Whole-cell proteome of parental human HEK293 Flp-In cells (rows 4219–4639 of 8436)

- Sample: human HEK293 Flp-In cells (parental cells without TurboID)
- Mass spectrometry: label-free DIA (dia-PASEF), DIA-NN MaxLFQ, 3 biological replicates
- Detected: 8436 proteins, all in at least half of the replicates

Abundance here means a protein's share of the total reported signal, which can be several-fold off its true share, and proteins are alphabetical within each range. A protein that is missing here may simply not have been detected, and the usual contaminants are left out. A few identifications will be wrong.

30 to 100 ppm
- ABCC1
- ABHD12
- ABI2
- ABLIM1
- ACADS
- ACOT8
- ACSF3
- ACYP2
- ADA
- ADAM10
- ADAT2
- ADGRE5
- AFF4
- AGPAT3
- AKAP17A
- ALAD
- ALG9
- AMFR
- ANK2
- ANKLE2
- AP3S2
- APLP2
- ARHGAP35
- ARID2
- ARID3A
- ARL2BP
- ARL6IP4
- ARMCX3
- ASDURF
- ASPSCR1
- ATAD5
- ATG16L1
- ATL1
- ATM
- ATP6V0A2
- ATRIP
- ATXN3
- BAG4
- BAIAP2
- BAZ2A
- BCL2L13
- BCR
- BLOC1S5
- BPGM
- BRSK2
- BSDC1
- BUD13
- C18orf32
- C1orf122
- C1orf198
- CAVIN1
- CBLL1
- CBX8
- CCDC51
- CCDC9
- CD320
- CDC26
- CDK12
- CDK13
- CDK7
- CDKAL1
- CEP350
- CERT1
- CETN3
- CHD1L
- CHURC1
- CLMN
- CLYBL
- COG1
- COMMD4
- COMMD9
- COPRS
- COQ8B
- COX6A1
- CPNE8
- CPS1
- CRYBG3
- CTDP1
- CTU2
- CUL7
- CXXC1
- DAGLB
- DAXX
- DCP2
- DDAH2
- DDX55
- DENND4A
- DGKE
- DMXL2
- DNAJC13
- DNAJC17
- DNMT3A
- DPY19L3
- DPYSL4
- DUSP12
- DYNC2I2
- EARS2
- ECE1
- EHD3
- ELAVL2
- ELOVL1
- ENTR1
- EPHA2
- ERAP1
- ERC1
- EXD2
- FADD
- FAM193B
- FAM204A
- FAM20B
- FAM241A
- FAM91A1
- FBXL18
- FBXO9
- FBXW11
- FBXW9
- FHIP2A
- FIBP
- FLAD1
- FLVCR1
- FNBP4
- FNDC3A
- FOCAD
- FSTL1
- FTSJ1
- FYTTD1
- GALNT11
- GALNT3
- GCC1
- GGA2
- GLCCI1
- GLG1
- GLRX
- GNAO1
- GSKIP
- GTF2E1
- GULP1
- HDAC3
- HERC2
- HIP1R
- HLA-B
- HOXA13
- HS1BP3
- HSPA12A
- ID4
- IFT172
- ING4
- INPP4A
- INPP5F
- ISCA1
- ITGA2
- ITGAV
- ITPR2
- KCNAB2
- KCTD6
- KDM5C
- KDSR
- KEAP1
- KIAA1143
- KIAA1191
- KIF14
- KIF20A
- KIF21A
- KIFC1
- KMT2B
- KRAS
- KTI12
- LCMT2
- LDB1
- LENG8
- LIMD2
- LIN9
- LMBRD2
- LRP11
- MAD1L1
- MAEA
- MAN1A1
- MAN2C1
- MAP7D2
- MAP7D3
- MARCHF5
- MDP1
- MECP2
- MECR
- MED1
- MED22
- MED27
- MEMO1
- METTL15
- METTL21A
- METTL5
- MFSD3
- MGAT2
- MGME1
- MID1
- MIS18A
- MKKS
- MMP15
- MMS22L
- MOCS2
- MPRIP
- MRM2
- MRPL35
- MRPS12
- MT-ND5
- MTARC2
- MTM1
- MTMR1
- MYL6B
- MYO5B
- NAA30
- NAPRT
- NBR1
- NCAPG2
- NCK1
- NCOA7
- NCSTN
- NDRG2
- NDUFAF1
- NECTIN2
- NEK4
- NF2
- NFAT5
- NFIB
- NHERF2
- NISCH
- NIT1
- NOPCHAP1
- NSD2
- NSMCE4A
- NT5C
- NT5DC3
- NUSAP1
- OARD1
- OFD1
- OS9
- OSBPL2
- OSBPL3
- OSCP1
- OTULINL
- P3H4
- PACSIN3
- PALM
- PALM2AKAP2
- PALM3
- PARD6B
- PARP9
- PBX2
- PCCB
- PCGF1
- PDF
- PHC2
- PHF2
- PIGU
- PKD2
- PLCD3
- PNISR
- PNPLA2
- POFUT2
- POLE4
- POU2F1
- PPFIA1
- PPIL2
- PPM1A
- PPM1B
- PPM1H
- PPP1R9B
- PPP2R1B
- PRKAA2
- PRKD2
- PRPF39
- PSME4
- PTGR3
- PTPN14
- PTPN2
- PUM2
- PXK
- R3HCC1
- RAB3D
- RAB6B
- RABEPK
- RABGAP1L
- RAD54L
- RBBP6
- RBL1
- RBM33
- RBMXL1
- RBPJ
- RELCH
- RHOB
- RHOG
- RIOX1
- RIPK2
- RLF
- RMC1
- RNASET2
- RNF138
- RNF181
- RNF187
- RNF213
- RNF31
- RNPC3
- RPAP1
- RPP40
- RPUSD2
- RRM2B
- RRP8
- RSF1
- SAP30
- SAPCD2
- SBF1
- SCAF1
- SCFD2
- SCOC
- SCRN3
- SDF2
- SEC24D
- SELENBP1
- SELENOK
- SERF2
- SETD1A
- SGF29
- SH3BGRL2
- SH3GL2
- SIPA1
- SIRT1
- SKI
- SLAIN2
- SLC25A14
- SLC27A3
- SLC35F2
- SMC6
- SNAP47
- SNX11
- SOD2
- SORBS3
- SP1
- SPG21
- SPRYD7
- SRCAP
- SRFBP1
- SRXN1
- STK33
- STX17
- SUPT3H
- SV2A
- SZT2
- TAF2
- TAF7
- TAOK3
- TAP2
- TARS3
- TASOR2
- TBC1D31
- TFDP1
- THADA
- THEM4
- THNSL1
- TIMM22
- TIMM29
- TIPIN
- TMEM102
- TMEM11
- TMEM214
- TMEM30A
- TMEM97
- TNKS1BP1
- TOP3B
- TPBG
- TPRKB
- TRADD
- TRAPPC5
- TRAPPC8
- TRIM24
- TRIM27
- TRIM41
- TRIM9
- TRIP11
- TSEN54
- TTC19
- TTC21B
- TTC9C
- TTI1
- TTL
- TXNDC16
- UBE2B
- UIMC1
- ULK3
- USP19
- USP22
- USP38
- UTP23
- VAMP2
- VPS18
- VPS33B
- VPS53
- VPS72
- WAC
- WASHC3
- WASHC5
- WDFY1
- WDR20
- WDR46
- WDR83
- WRAP53
- WRN
- XPNPEP3
- YEATS2
- YIPF5
- ZBTB2
- ZC3H7B
- ZC3HC1
- ZCRB1
- ZFC3H1
- ZGPAT
- ZMYND8
- ZNF318
- ZNF516
- ZNF8
- ZNF830
- ZNFX1